Title: At1g23430 – Peptidase C15, pyroglutamyl peptidase I-like protein, Arabidopsis thaliana

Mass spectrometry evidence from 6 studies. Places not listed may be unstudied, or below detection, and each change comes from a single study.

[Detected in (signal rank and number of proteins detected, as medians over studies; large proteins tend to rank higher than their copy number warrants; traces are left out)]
- seed [rank 2200 of 7800 (1 study)]
- whole plant [rank 2700 of 10000 (1 study)]
- seedling [rank 3100 of 5300 (2 studies, 1600 to 4600)]

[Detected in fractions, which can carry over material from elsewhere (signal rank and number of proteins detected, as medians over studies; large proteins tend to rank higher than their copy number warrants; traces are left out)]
- cell suspension culture, soluble fraction [rank 1300 of 6000 (1 study)]
- seed, polysomes [rank 1900 of 6400 (1 study)]
- seed, monosomes [rank 1900 of 6300 (1 study)]

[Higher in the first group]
- Cvi-0 vs Col-0, imbibed seeds, monosomal fraction [seeds of Arabidopsis thaliana accession Cvi-0 vs seeds of Arabidopsis thaliana accession Col-0]: 2.8-fold (n=3)
- Cvi-0 vs Col-0, imbibed seeds, polysomal fraction [seeds of Arabidopsis thaliana accession Cvi-0 vs seeds of Arabidopsis thaliana accession Col-0]: 4.1-fold (n=3)

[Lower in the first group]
- imbibed (48 h) vs after-ripened seeds, monosomal fraction [seeds of Arabidopsis thaliana accession Col-0]: 3-fold (n=3)
- imbibed (48 h) vs freshly harvested seeds, polysomal fraction [seeds of Arabidopsis thaliana accession Col-0]: 8.6-fold (n=3)